# Proteome of long-term estrogen-deprived versus parental human MCF7 breast cancer cells (1 to 491 of 1964)

Aromatase inhibitors treat estrogen receptor-positive breast cancer by removing estrogen; cells that adapt to prolonged estrogen deprivation model the resulting resistance. Long-term estrogen-deprived (LTED) MCF7 cells grown in estrogen-free medium with charcoal-stripped serum were compared with parental MCF7 cells grown with estradiol.

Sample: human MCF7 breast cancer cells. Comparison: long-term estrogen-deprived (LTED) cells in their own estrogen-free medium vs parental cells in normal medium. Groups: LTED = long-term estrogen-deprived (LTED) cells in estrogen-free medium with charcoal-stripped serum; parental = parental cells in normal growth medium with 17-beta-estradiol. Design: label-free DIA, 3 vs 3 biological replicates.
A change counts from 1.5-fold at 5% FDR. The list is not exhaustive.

Of 7306 proteins tested, 1072 were higher and 892 lower in “LTED” than in “parental”.

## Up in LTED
Symbol,Protein name,Fold change
BASP1,Brain acid soluble protein 1,33×
DTWD1,tRNA-uridine aminocarboxypropyltransferase 1,22×
SPPL2A,Signal peptide peptidase-like 2A,20×
LXN,Latexin,17×
USP8,Ubiquitin carboxyl-terminal hydrolase 8,16×
SH3BGRL2,SH3 domain-binding glutamic acid-rich-like protein 2,15×
ARPP19,cAMP-regulated phosphoprotein 19,14×
MYO5A,Unconventional myosin-Va,14×
DPYD,Dihydropyrimidine dehydrogenase [NADP(+)],14×
KIF1A,Kinesin-like protein KIF1A,12×
SLC27A2,Long-chain fatty acid transport protein 2,12×
FUT8,"Alpha-(1,6)-fucosyltransferase",11×
TAGLN,Transgelin,11×
ST3GAL1,"CMP-N-acetylneuraminate-beta-galactosamide-alpha-2,3-sialyltransferase 1",11×
CLU,Clusterin,11×
LYSMD2,LysM and putative peptidoglycan-binding domain-containing protein 2,11×
AGR2,Anterior gradient protein 2 homolog,10×
L1CAM,Neural cell adhesion molecule L1,9.8×
LMCD1,LIM and cysteine-rich domains protein 1,9.4×
NDRG2,Protein NDRG2,9.1×
ESR1,Estrogen receptor,8.6×
DMXL2,DmX-like protein 2,8.5×
MYO5C,Unconventional myosin-Vc,8.3×
CCDC126,Coiled-coil domain-containing protein 126,8×
FLNA,Filamin-A,8×
FARP1,"FERM, ARHGEF and pleckstrin domain-containing protein 1",7.8×
TMOD3,Tropomodulin-3,7.6×
RAB39B,Ras-related protein Rab-39B,7.4×
DCLK1,Serine/threonine-protein kinase DCLK1,7.3×
MYO1B,Unconventional myosin-Ib,7.3×
EFEMP1,EGF-containing fibulin-like extracellular matrix protein 1,7.3×
PREX1,"Phosphatidylinositol 3,4,5-trisphosphate-dependent Rac exchanger 1 protein",7.2×
KIF5C,Kinesin heavy chain isoform 5C,6.9×
GDAP1,Ganglioside-induced differentiation-associated protein 1,6.9×
RAB27A,Ras-related protein Rab-27A,6.8×
CLMN,Calmin,6.7×
AP4E1,AP-4 complex subunit epsilon-1,6.6×
SERPING1,Plasma protease C1 inhibitor,6.5×
THBS1,Thrombospondin-1,6.4×
EPB41L2,Band 4.1-like protein 2,6.2×
AR,Androgen receptor,6.2×
ACSL3,Fatty acid CoA ligase Acsl3,6.2×
GLCCI1,Glucocorticoid-induced transcript 1 protein,6.1×
TAPT1,Transmembrane anterior posterior transformation protein 1 homolog,6×
NME4,"Nucleoside diphosphate kinase, mitochondrial",5.8×
EEF1A2,Elongation factor 1-alpha 2,5.7×
TSPO,Translocator protein,5.7×
NPTXR,Neuronal pentraxin receptor,5.6×
VNN1,Pantetheinase,5.3×
CAB39L,Calcium-binding protein 39-like,5.3×
ICAM1,Intercellular adhesion molecule 1,5.3×
ARFGEF3,Brefeldin A-inhibited guanine nucleotide-exchange protein 3,5.2×
ATP2A3,Sarcoplasmic/endoplasmic reticulum calcium ATPase 3,5.1×
LNX1,E3 ubiquitin-protein ligase LNX,5.1×
FAM221A,Protein FAM221A,5.1×
KLHL7,Kelch-like protein 7,5×
MBOAT2,Membrane-bound glycerophospholipid O-acyltransferase 2,5×
SELENBP1,Methanethiol oxidase,4.9×
APOBEC3B,DNA dC->dU-editing enzyme APOBEC-3B,4.9×
AP4B1,AP-4 complex subunit beta-1,4.9×
BCAM,Basal cell adhesion molecule,4.9×
SHANK2,SH3 and multiple ankyrin repeat domains protein 2,4.8×
JPH1,Junctophilin-1,4.8×
TMEM181,Transmembrane protein 181,4.7×
PDP1,"[Pyruvate dehydrogenase [acetyl-transferring]]-phosphatase 1, mitochondrial",4.6×
PAK1,Serine/threonine-protein kinase PAK 1,4.6×
ANKMY2,Ankyrin repeat and MYND domain-containing protein 2,4.5×
FKBP10,Peptidyl-prolyl cis-trans isomerase FKBP10,4.5×
ASB9,Ankyrin repeat and SOCS box protein 9,4.5×
TNS3,Tensin-3,4.5×
EML2,Echinoderm microtubule-associated protein-like 2,4.4×
NUDT7,Peroxisomal coenzyme A diphosphatase NUDT7,4.4×
RASEF,Ras and EF-hand domain-containing protein,4.3×
GDI1,Rab GDP dissociation inhibitor alpha,4.3×
IGFBP2,Insulin-like growth factor-binding protein 2,4.3×
CLEC3B,Tetranectin,4.3×
TFPI,Tissue factor pathway inhibitor,4.2×
ELOVL6,Very long chain fatty acid elongase 6,4.2×
AKAP12,A-kinase anchor protein 12,4.2×
SGSM3,Small G protein signaling modulator 3,4.2×
FAM107B,Protein FAM107B,4×
TTC9,Tetratricopeptide repeat protein 9A,4×
GPRC5A,Retinoic acid-induced protein 3,4×
PANK3,Pantothenate kinase 3,3.9×
HMGB3,High mobility group protein B3,3.9×
TAX1BP1,Tax1-binding protein 1,3.9×
DOP1B,Protein DOP1B,3.9×
VIL1,Villin-1,3.9×
SCD,Stearoyl-CoA desaturase,3.9×
ABCG1,ATP-binding cassette sub-family G member 1,3.8×
ABCC5,ATP-binding cassette sub-family C member 5,3.8×
CXADR,Coxsackievirus and adenovirus receptor,3.8×
DPYSL2,Dihydropyrimidinase-related protein 2,3.8×
ODC1,Ornithine decarboxylase,3.8×
ARSD,Arylsulfatase D,3.8×
BOK,Bcl-2-related ovarian killer protein,3.8×
PLXNA3,Plexin-A3,3.7×
AP4S1,AP-4 complex subunit sigma-1,3.7×
SNX14,Sorting nexin-14,3.7×
HMGN5,High mobility group nucleosome-binding domain-containing protein 5,3.7×
MID1IP1,Mid1-interacting protein 1,3.7×
CRYBG1,Beta/gamma crystallin domain-containing protein 1,3.7×
AP1G2,AP-1 complex subunit gamma-like 2,3.7×
TRPM7,Transient receptor potential cation channel subfamily M member 7,3.7×
ACSF2,"Medium-chain acyl-CoA ligase ACSF2, mitochondrial",3.6×
SYNJ2,Synaptojanin-2,3.6×
LEO1,RNA polymerase-associated protein LEO1,3.6×
PYGL,"Glycogen phosphorylase, liver form",3.6×
DKK1,Dickkopf-related protein 1,3.6×
SORBS3,Vinexin,3.6×
PXMP2,Peroxisomal membrane protein 2,3.6×
KCNAB2,Voltage-gated potassium channel subunit beta-2,3.6×
CORO2A,Coronin-2A,3.6×
MECP2,Methyl-CpG-binding protein 2,3.5×
MFSD10,Major facilitator superfamily domain-containing protein 10,3.5×
GBP2,Guanylate-binding protein 2,3.5×
GRTP1,Growth hormone-regulated TBC protein 1,3.5×
FUNDC2,FUN14 domain-containing protein 2,3.4×
SDK1,Protein sidekick-1,3.4×
KITLG,Kit ligand,3.4×
ENPP1,Ectonucleotide pyrophosphatase/phosphodiesterase family member 1,3.4×
ZNF185,Zinc finger protein 185,3.4×
MARCKS,Myristoylated alanine-rich C-kinase substrate,3.4×
CNPY4,Protein canopy homolog 4,3.4×
RAPH1,Ras-associated and pleckstrin homology domains-containing protein 1,3.4×
SERPINA10,Protein Z-dependent protease inhibitor,3.4×
UTRN,Utrophin,3.4×
IRAK1,Interleukin-1 receptor-associated kinase 1,3.3×
ANKRD44,Serine/threonine-protein phosphatase 6 regulatory ankyrin repeat subunit B,3.3×
FAM241A,Uncharacterized protein FAM241A,3.3×
RETREG1,Reticulophagy regulator 1,3.3×
SMPD1,Sphingomyelin phosphodiesterase,3.3×
HEBP1,Heme-binding protein 1,3.3×
TMLHE,"Trimethyllysine dioxygenase, mitochondrial",3.3×
RAP2A,Ras-related protein Rap-2a,3.3×
DNAJC16,DnaJ homolog subfamily C member 16,3.3×
CYP1B1,Cytochrome P450 1B1,3.2×
NR1H2,Oxysterols receptor LXR-beta,3.2×
PAFAH2,"Platelet-activating factor acetylhydrolase 2, cytoplasmic",3.2×
CBX6,Chromobox protein homolog 6,3.2×
PLEKHF2,Pleckstrin homology domain-containing family F member 2,3.2×
ASAP1,"Arf-GAP with SH3 domain, ANK repeat and PH domain-containing protein 1",3.2×
DPYSL5,Dihydropyrimidinase-related protein 5,3.2×
GPC4,Glypican-4,3.1×
ACYP1,Acylphosphatase-1,3.1×
CUL7,Cullin-7,3.1×
UGDH,UDP-glucose 6-dehydrogenase,3.1×
CRABP2,Cellular retinoic acid-binding protein 2,3.1×
TPM4,Tropomyosin alpha-4 chain,3.1×
FLOT1,Flotillin-1,3.1×
ACACA,Acetyl-CoA carboxylase 1,3.1×
PLEKHA7,Pleckstrin homology domain-containing family A member 7,3.1×
DHRS1,Dehydrogenase/reductase SDR family member 1,3.1×
EXOG,"Nuclease EXOG, mitochondrial",3.1×
LSS,Lanosterol synthase,3.1×
TUBA4A,Tubulin alpha-4A chain,3.1×
SIPA1L1,Signal-induced proliferation-associated 1-like protein 1,3.1×
ST8SIA4,"CMP-N-acetylneuraminate-poly-alpha-2,8-sialyltransferase",3.1×
SEPSECS,O-phosphoseryl-tRNA(Sec) selenium transferase,3×
HIBADH,"3-hydroxyisobutyrate dehydrogenase, mitochondrial",3×
FAR1,Fatty acyl-CoA reductase 1,3×
KIAA0513,Uncharacterized protein KIAA0513,3×
DIP2A,Disco-interacting protein 2 homolog A,3×
FASN,Fatty acid synthase,3×
STBD1,Starch-binding domain-containing protein 1,3×
PLGRKT,Plasminogen receptor (KT),3×
NSDHL,"Sterol-4-alpha-carboxylate 3-dehydrogenase, decarboxylating",3×
CAMK2D,Calcium/calmodulin-dependent protein kinase type II subunit delta,3×
PTPRD,Receptor-type tyrosine-protein phosphatase delta,3×
NEDD4,E3 ubiquitin-protein ligase NEDD4,3×

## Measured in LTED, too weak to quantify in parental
Gene,Name,Replicates detected
BCAS1,Breast carcinoma-amplified sequence 1,3/3
ACSL4,Long-chain-fatty-acid--CoA ligase 4,3/3
RFTN1,Raftlin,3/3
CDCA7L,Cell division cycle-associated 7-like protein,3/3
NAPRT,Nicotinate phosphoribosyltransferase,3/3
GNB5,Guanine nucleotide-binding protein subunit beta-5,3/3
CDK6,Cyclin-dependent kinase 6,3/3
VAT1L,Synaptic vesicle membrane protein VAT-1 homolog-like,3/3
SRGAP3,SLIT-ROBO Rho GTPase-activating protein 3,3/3
NOVA1,RNA-binding protein Nova-1,3/3
GLYATL1,Glycine N-acyltransferase-like protein 1,3/3
TGFB1I1,Transforming growth factor beta-1-induced transcript 1 protein,3/3
PGPEP1,Pyroglutamyl-peptidase 1,3/3
RAB30,Ras-related protein Rab-30,3/3
FAM20C,Extracellular serine/threonine protein kinase FAM20C,3/3
ATOSA,Atos homolog protein A,3/3
SOWAHC,Ankyrin repeat domain-containing protein SOWAHC,3/3
IDNK,Probable gluconokinase,3/3
GYG2,Glycogenin-2,3/3
MME,Neprilysin,3/3
NPNT,Nephronectin,3/3
TYMP,Thymidine phosphorylase,3/3
SLC2A6,"Solute carrier family 2, facilitated glucose transporter member 6",3/3
ACKR3,Atypical chemokine receptor 3,3/3
HSD17B11,Estradiol 17-beta-dehydrogenase 11,3/3
TSC22D3,TSC22 domain family protein 3,3/3
MICB,MHC class I polypeptide-related sequence B,3/3
TTC7B,Tetratricopeptide repeat protein 7B,3/3
EFNB2,Ephrin-B2,3/3
PLEKHS1,Pleckstrin homology domain-containing family S member 1,3/3
ITPKB,Inositol-trisphosphate 3-kinase B,3/3
UPK2,Uroplakin-2,3/3
OPHN1,Oligophrenin-1,3/3
CXCR4,C-X-C chemokine receptor type 4,3/3
HOXC13,Homeobox protein Hox-C13,3/3
TESK2,Dual specificity testis-specific protein kinase 2,3/3
PCDH7,Protocadherin-7,3/3
EVI5L,EVI5-like protein,3/3
BICDL2,BICD family-like cargo adapter 2,3/3
CAPN5,Calpain-5,3/3
RILPL2,RILP-like protein 2,3/3
PRKCH,Protein kinase C eta type,3/3
REX1BD,Required for excision 1-B domain-containing protein,3/3
ZSCAN21,Zinc finger and SCAN domain-containing protein 21,3/3
CCDC92,Coiled-coil domain-containing protein 92,3/3
CARD8,Caspase recruitment domain-containing protein 8,3/3
KIFC3,Kinesin-like protein KIFC3,3/3
BLNK,B-cell linker protein,3/3

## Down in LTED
Symbol,Name,Fold change
PDZK1,Na(+)/H(+) exchange regulatory cofactor NHE-RF3,100×
S100A4,Protein S100-A4,20×
ADIRF,Adipogenesis regulatory factor,18×
ESPN,Espin,13×
TFF1,Trefoil factor 1,12×
CA2,Carbonic anhydrase 2,12×
IFITM3,Interferon-induced transmembrane protein 3,12×
LGALS3BP,Galectin-3-binding protein,11×
RIGI,Antiviral innate immune response receptor RIG-I,9.5×
FKBP11,Peptidyl-prolyl cis-trans isomerase FKBP11,9.5×
CLIC3,Chloride intracellular channel protein 3,9.4×
POF1B,Protein POF1B,8.3×
MOCS2,Molybdopterin synthase catalytic subunit,7.9×
RIN1,Ras and Rab interactor 1,7.7×
SMPDL3B,Acid sphingomyelinase-like phosphodiesterase 3b,7.1×
ITGA2,Integrin alpha-2,6.6×
ST7,Suppressor of tumorigenicity 7 protein,6.5×
CELSR2,Cadherin EGF LAG seven-pass G-type receptor 2,6.2×
HSPB8,Heat shock protein beta-8,5.7×
OAS3,2'-5'-oligoadenylate synthase 3,5.7×
SFXN3,Sideroflexin-3,5.5×
TMEM161A,Transmembrane protein 161A,5.3×
CAMKK1,Calcium/calmodulin-dependent protein kinase kinase 1,5×
PLCD3,"1-phosphatidylinositol 4,5-bisphosphate phosphodiesterase delta-3",4.9×
ACSL1,Long-chain-fatty-acid--CoA ligase 1,4.9×
RCN1,Reticulocalbin-1,4.9×
ANXA1,Annexin A1,4.9×
RHOD,Rho-related GTP-binding protein RhoD,4.7×
DMD,Dystrophin,4.6×
HLA-C,"HLA class I histocompatibility antigen, C alpha chain",4.6×
TTC39A,Tetratricopeptide repeat protein 39A,4.5×
PLOD2,"Procollagen-lysine,2-oxoglutarate 5-dioxygenase 2",4.5×
QPRT,Nicotinate-nucleotide pyrophosphorylase [carboxylating],4.4×
MUC1,Mucin-1,4.3×
ARHGEF10L,Rho guanine nucleotide exchange factor 10-like protein,4.2×
FRG1,Protein FRG1,4.2×
EFHD1,EF-hand domain-containing protein D1,4.1×
SRC,Proto-oncogene tyrosine-protein kinase Src,4×
GOLM1,Golgi membrane protein 1,4×
SLC16A1,Monocarboxylate transporter 1,4×
EIF2AK2,"Interferon-induced, double-stranded RNA-activated protein kinase",3.9×
NPM3,Nucleoplasmin-3,3.9×
ECI2,Enoyl-CoA delta isomerase 2,3.9×
ASS1,Argininosuccinate synthase,3.9×
ASRGL1,Isoaspartyl peptidase/L-asparaginase,3.8×
UFSP2,Ufm1-specific protease 2,3.7×
MLKL,Mixed lineage kinase domain-like protein,3.7×
STOM,Stomatin,3.7×
IRS1,Insulin receptor substrate 1,3.6×
SPART,Spartin,3.5×
TGFB1,Transforming growth factor beta-1 proprotein,3.4×
SNRPB,Small nuclear ribonucleoprotein-associated proteins B and B',3.4×
B4GALT1,"Beta-1,4-galactosyltransferase 1",3.4×
ARSB,Arylsulfatase B,3.4×
RHBDF2,Inactive rhomboid protein 2,3.4×
CA12,Carbonic anhydrase 12,3.3×
CORO1A,Coronin-1A,3.3×
TWNK,Twinkle mtDNA helicase,3.3×
COX7A2L,"Cytochrome c oxidase subunit 7A2-like, mitochondrial",3.3×
ABAT,"4-aminobutyrate aminotransferase, mitochondrial",3.3×
TPBG,Trophoblast glycoprotein,3.3×
ATP13A1,Endoplasmic reticulum transmembrane helix translocase,3.2×
SULT1A3/SULT1A4,Sulfotransferase 1A3,3.2×
SLC7A5,Large neutral amino acids transporter small subunit 1,3.2×
ZNF703,Zinc finger protein 703,3.1×
APOE,Apolipoprotein E,3.1×
GEMIN5,Gem-associated protein 5,3.1×
ANXA6,Annexin A6,3.1×
SLC3A2,Amino acid transporter heavy chain SLC3A2,3.1×
KIAA1217,Sickle tail protein homolog,3.1×
ABLIM1,Actin-binding LIM protein 1,3×
HPDL,4-hydroxyphenylpyruvate dioxygenase-like protein,3×
UNC119,Protein unc-119 homolog A,3×
P4HA2,Prolyl 4-hydroxylase subunit alpha-2,3×
ANGEL1,Protein angel homolog 1,3×
TAPBP,Tapasin,3×
PSTPIP2,Proline-serine-threonine phosphatase-interacting protein 2,3×
ARMC6,Armadillo repeat-containing protein 6,3×
NT5DC3,5'-nucleotidase domain-containing protein 3,3×
NOM1,Nucleolar MIF4G domain-containing protein 1,3×
SP110,Sp110 nuclear body protein,2.9×
GPX4,Phospholipid hydroperoxide glutathione peroxidase GPX4,2.9×
TGOLN2,Trans-Golgi network integral membrane protein 2,2.9×
VASN,Vasorin,2.9×
SCIN,Scinderin,2.9×
S100A6,Protein S100-A6,2.8×
KLRG2,Killer cell lectin-like receptor subfamily G member 2,2.8×
SLC2A1,"Solute carrier family 2, facilitated glucose transporter member 1",2.8×
DOHH,Deoxyhypusine hydroxylase,2.8×
PFKFB2,"6-phosphofructo-2-kinase/fructose-2,6-bisphosphatase 2",2.8×
MPDU1,Mannose-P-dolichol utilization defect 1 protein,2.8×
NOS1AP,Carboxyl-terminal PDZ ligand of neuronal nitric oxide synthase protein,2.8×
NRIP1,Nuclear receptor-interacting protein 1,2.8×
ZNF330,Zinc finger protein 330,2.8×
TFAP2C,Transcription factor AP-2 gamma,2.8×
SPTBN2,"Spectrin beta chain, non-erythrocytic 2",2.8×
SMARCD3,SWI/SNF-related matrix-associated actin-dependent regulator of chromatin subfamily D member 3,2.8×
DUS3L,tRNA-dihydrouridine(47) synthase [NAD(P)(+)]-like,2.8×
SEMA4C,Semaphorin-4C,2.8×
UXT,Protein UXT,2.7×
MAP6D1,MAP6 domain-containing protein 1,2.7×
HLA-A,"HLA class I histocompatibility antigen, A alpha chain",2.7×
GFRA1,GDNF family receptor alpha-1,2.7×
SLC25A4,ADP/ATP translocase 1,2.7×
CGREF1,Cell growth regulator with EF hand domain protein 1,2.7×
PIAS2,E3 SUMO-protein ligase PIAS2,2.7×
CDKN2AIP,CDKN2A-interacting protein,2.7×
NEIL2,Endonuclease 8-like 2,2.7×
CARNMT1,Carnosine N-methyltransferase,2.7×
TFB2M,"Dimethyladenosine transferase 2, mitochondrial",2.7×
S100A14,Protein S100-A14,2.7×
KHK,Ketohexokinase,2.6×
UTP20,Small subunit processome component 20 homolog,2.6×
LAMB1,Laminin subunit beta-1,2.6×
ARMCX1,Armadillo repeat-containing X-linked protein 1,2.6×
CASP8,Caspase-8,2.6×
IGSF8,Immunoglobulin superfamily member 8,2.6×
TCAF1,TRPM8 channel-associated factor 1,2.6×
IFI30,Gamma-interferon-inducible lysosomal thiol reductase,2.6×
MAPRE2,Microtubule-associated protein RP/EB family member 2,2.6×
ING2,Inhibitor of growth protein 2,2.5×
TMA16,Translation machinery-associated protein 16,2.5×
FABP5,Fatty acid-binding protein 5,2.5×
ADGRE5,Adhesion G protein-coupled receptor E5,2.5×
RPS6KA3,Ribosomal protein S6 kinase alpha-3,2.5×
NAB2,NGFI-A-binding protein 2,2.5×
CTSH,Pro-cathepsin H,2.5×
ME2,"NAD-dependent malic enzyme, mitochondrial",2.5×
TEAD4,Transcriptional enhancer factor TEF-3,2.5×
PNKD,Probable thioesterase PNKD,2.5×
TIGAR,"Fructose-2,6-bisphosphatase TIGAR",2.5×
CLGN,Calmegin,2.5×
NOL11,Nucleolar protein 11,2.5×
PARP12,Protein mono-ADP-ribosyltransferase PARP12,2.5×
SPAG5,Sperm-associated antigen 5,2.5×
TMT1B,Thiol S-methyltransferase TMT1B,2.5×
STX8,Syntaxin-8,2.5×
CHURC1,Protein Churchill,2.5×
MATK,Megakaryocyte-associated tyrosine-protein kinase,2.5×
GMIP,GEM-interacting protein,2.5×
C6orf132,Uncharacterized protein C6orf132,2.5×
ABHD11,sn-1-specific diacylglycerol lipase ABHD11,2.4×
KCTD12,BTB/POZ domain-containing protein KCTD12,2.4×
ASDURF,ASNSD1 upstream open reading frame protein,2.4×
CUX1,Homeobox protein cut-like 1,2.4×
PPID,Peptidyl-prolyl cis-trans isomerase D,2.4×
UTP25,U3 small nucleolar RNA-associated protein 25 homolog,2.4×
WDR75,WD repeat-containing protein 75,2.4×
TCIRG1,V-type proton ATPase 116 kDa subunit a 3,2.4×
ATF7IP,Activating transcription factor 7-interacting protein 1,2.4×
TRIM21,E3 ubiquitin-protein ligase TRIM21,2.4×
SELENOO,"Protein adenylyltransferase SelO, mitochondrial",2.4×
UBE2L6,Ubiquitin/ISG15-conjugating enzyme E2 L6,2.4×
FASTKD2,"FAST kinase domain-containing protein 2, mitochondrial",2.4×
WDR43,WD repeat-containing protein 43,2.4×
TXLNG,Gamma-taxilin,2.4×
TRMT10A,tRNA methyltransferase 10 homolog A,2.4×
ANKRD39,Ankyrin repeat domain-containing protein 39,2.4×
GAS2L3,GAS2-like protein 3,2.3×
CAPG,Macrophage-capping protein,2.3×
KLC3,Kinesin light chain 3,2.3×
CTSC,Dipeptidyl peptidase 1,2.3×
ATP2B4,Plasma membrane calcium-transporting ATPase 4,2.3×
ZFAND5,AN1-type zinc finger protein 5,2.3×
RRP15,RRP15-like protein,2.3×
ERAP1,Endoplasmic reticulum aminopeptidase 1,2.3×
CAPN2,Calpain-2 catalytic subunit,2.3×
CTSB,Cathepsin B,2.3×
YARS2,"Tyrosine--tRNA ligase, mitochondrial",2.3×

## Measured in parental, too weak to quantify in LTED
Gene,Protein name,Replicates detected
S100A8,Protein S100-A8,3/3
S100A9,Protein S100-A9,3/3
HNMT,Histamine N-methyltransferase,3/3
SUSD2,Sushi domain-containing protein 2,3/3
CALB2,Calretinin,3/3
TRIP6,Thyroid receptor-interacting protein 6,3/3
GNB4,Guanine nucleotide-binding protein subunit beta-4,3/3
GREB1,Protein GREB1,3/3
SYT12,Synaptotagmin-12,3/3
CYBA,Cytochrome b-245 light chain,3/3
FABP3,"Fatty acid-binding protein, heart",3/3
DNASE1L2,Deoxyribonuclease-1-like 2,3/3
IFI35,Interferon-induced 35 kDa protein,3/3
CD109,CD109 antigen,3/3
SPHK1,Sphingosine kinase 1,3/3
GAL3ST2,Galactose-3-O-sulfotransferase 2,3/3
PRTFDC1,Phosphoribosyltransferase domain-containing protein 1,3/3
PARP14,Protein mono-ADP-ribosyltransferase PARP14,3/3
STMN3,Stathmin-3,3/3
CALD1,Caldesmon,3/3
TAP1,Antigen peptide transporter 1,3/3
FHL1,Four and a half LIM domains protein 1,3/3
DUSP14,Dual specificity protein phosphatase 14,3/3
NMI,N-myc-interactor,3/3
IRF9,Interferon regulatory factor 9,3/3
ETNK2,Ethanolamine kinase 2,3/3
KHDRBS3,"KH domain-containing, RNA-binding, signal transduction-associated protein 3",3/3
FGFR4,Fibroblast growth factor receptor 4,3/3
PDLIM3,PDZ and LIM domain protein 3,3/3
DDX60,Probable ATP-dependent RNA helicase DDX60,3/3
CHPT1,Cholinephosphotransferase 1,3/3
PARP10,Protein mono-ADP-ribosyltransferase PARP10,3/3
ATP6V1B1,"V-type proton ATPase subunit B, kidney isoform",3/3
MEX3A,RNA-binding protein MEX3A,3/3
POLR3G,DNA-directed RNA polymerase III subunit RPC7,3/3
GGT6,Glutathione hydrolase 6,3/3
SYTL5,Synaptotagmin-like protein 5,3/3
MGP,Matrix Gla protein,3/3
BGN,Biglycan,3/3
DNALI1,Axonemal dynein light intermediate polypeptide 1,3/3
TAP2,Antigen peptide transporter 2,3/3
CDC42EP5,Cdc42 effector protein 5,3/3
ADGRL2,Adhesion G protein-coupled receptor L2,3/3
AREG,Amphiregulin,3/3
PARP9,Protein mono-ADP-ribosyltransferase PARP9,3/3
MRS2,"Magnesium transporter MRS2 homolog, mitochondrial",3/3
SYNPO2,Synaptopodin-2,3/3
MVP,Major vault protein,3/3
TCEA3,Transcription elongation factor A protein 3,3/3
MORC4,MORC family CW-type zinc finger protein 4,3/3
TIMP1,Metalloproteinase inhibitor 1,3/3
GNAI1,Guanine nucleotide-binding protein G(i) subunit alpha-1,3/3
TDRD1,Tudor domain-containing protein 1,3/3
TENM3,Teneurin-3,3/3
ZNF385B,Zinc finger protein 385B,3/3
SATB2,DNA-binding protein SATB2,3/3
NPY1R,Neuropeptide Y receptor type 1,3/3
IGFBP5,Insulin-like growth factor-binding protein 5,3/3
EGR3,Early growth response protein 3,3/3
RAPGEFL1,Rap guanine nucleotide exchange factor-like 1,3/3
RHOBTB3,Rho-related BTB domain-containing protein 3,3/3
OAS1,2'-5'-oligoadenylate synthase 1,3/3
NFATC2,"Nuclear factor of activated T-cells, cytoplasmic 2",3/3
E2F6,Transcription factor E2F6,3/3
RSAD1,"Radical S-adenosyl methionine domain-containing protein 1, mitochondrial",3/3
PPP2R3A,Serine/threonine-protein phosphatase 2A regulatory subunit B'' subunit alpha,3/3
IFIT1,Antiviral innate immune response effector IFIT1,3/3
MROH6,Maestro heat-like repeat-containing protein family member 6,3/3
ARL5B,ADP-ribosylation factor-like protein 5B,3/3
HLA-E,"HLA class I histocompatibility antigen, alpha chain E",3/3
ROR2,Tyrosine-protein kinase transmembrane receptor ROR2,3/3
GULP1,PTB domain-containing engulfment adapter protein 1,3/3
PSMB8,Proteasome subunit beta type-8,3/3
TYRP1,"5,6-dihydroxyindole-2-carboxylic acid oxidase",3/3
PLXNA2,Plexin-A2,3/3
DOK7,Protein Dok-7,3/3
ZNF618,Zinc finger protein 618,3/3
LSM10,U7 snRNA-associated Sm-like protein LSm10,3/3
CADM1,Cell adhesion molecule 1,3/3
OGDHL,"2-oxoglutarate dehydrogenase-like, mitochondrial",3/3
RASSF2,Ras association domain-containing protein 2,3/3
WASF3,Actin-binding protein WASF3,3/3
KLHL13,Kelch-like protein 13,3/3
NEK9,Serine/threonine-protein kinase Nek9,3/3
CRACR2A,EF-hand calcium-binding domain-containing protein 4B,3/3
IQGAP2,Ras GTPase-activating-like protein IQGAP2,3/3
CD82,CD82 antigen,3/3
PRKCB,Protein kinase C beta type,3/3
PBX2,Pre-B-cell leukemia transcription factor 2,3/3
GLS2,"Glutaminase liver isoform, mitochondrial",3/3
PRKD3,Serine/threonine-protein kinase D3,3/3
USP18,Ubl carboxyl-terminal hydrolase 18,3/3
NPR3,Atrial natriuretic peptide receptor 3,3/3
FRMD4A,FERM domain-containing protein 4A,3/3
CNNM2,Metal transporter CNNM2,3/3
PLXNA4,Plexin-A4,3/3
ZNF124,Zinc finger protein 124,3/3
TMCO6,Transmembrane and coiled-coil domain-containing protein 6,3/3
DDX60L,Probable ATP-dependent RNA helicase DDX60-like,3/3
TET2,Methylcytosine dioxygenase TET2,3/3
CASTOR1,Cytosolic arginine sensor for mTORC1 subunit 1,3/3
SLC25A33,Solute carrier family 25 member 33,3/3
LOC400499,Vitellogenin domain-containing protein,3/3
ZNF114,Zinc finger protein 114,3/3

Classic estrogen-induced proteins are lower in LTED cells: TFF1 falls and GREB1 was not detected, while the estrogen receptor itself (ESR1) is higher, a known feature of estrogen-deprived MCF7 derivatives. Several interferon-response proteins (IFITM3, RIG-I, OAS3, IFIT1) are also lower.